holE (DNA polymerase III subunit theta) in Escherichia coli

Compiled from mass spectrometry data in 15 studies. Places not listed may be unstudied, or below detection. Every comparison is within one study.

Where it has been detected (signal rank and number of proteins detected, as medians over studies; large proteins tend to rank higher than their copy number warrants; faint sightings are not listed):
- cultured cells | no. 1400 of 2400 (13 studies, middle half 1100 to 1600)
- cultured cells (Escherichia coli with Escherichia virus T7) | no. 1500 of 2700 (1 study)

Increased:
- Escherichia coli MG1655 cultures; CP4-57 prophage deletion vs wild type, mid-log in LB: 1.6x (n=3)
- Escherichia coli MG1655 cultures; ssrA deletion vs wild type, mid-log in LB: 1.8x (n=3)
- uropathogenic Escherichia coli CFT073 cells grown in MOPS glucose minimal medium; aerobic vs anaerobic growth, wild type: 1.9x (n=3)
- Escherichia coli K-12 MG1655 cultures; lon E240K suppressor vs rnpA49 parent, both at 30 C: 2.4x (n=2)
- Escherichia coli cells grown in M9 minimal medium; glucose plus casamino acids vs glucose only, strain LY177: quantified only in LY177 CAA (n=3)
- Escherichia coli BW25113 cells grown in Mueller Hinton broth, exponential phase; tolC ybjP double deletion vs wild type, exponential phase: 1.5x (n=3)

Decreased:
- Escherichia coli K-12 cells; editing-deficient IleRS vs wild-type IleRS, both with clpB deletion and norvaline added: 1.8x (n=4)
- Escherichia coli K-12 cells; norvaline added vs no addition, editing-deficient IleRS with clpB deletion: 1.7x (n=4)
- Escherichia coli K-12 MG1655 cultures; 5x rnpA49 amplification vs rnpA49 parent, both at 40 C: 1.5x (n=2)